## UQCRC2 Uncharacterized protein in Cavia porcellus

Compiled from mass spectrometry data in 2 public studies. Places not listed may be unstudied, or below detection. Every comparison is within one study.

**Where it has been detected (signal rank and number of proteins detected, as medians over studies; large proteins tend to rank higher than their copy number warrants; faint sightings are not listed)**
retina: rank 220 of 6600 (1 study)
cochlea: rank 170 of 1300 (1 study)
sclera: rank 460 of 6100 (1 study)
choroid: rank 530 of 6700 (1 study)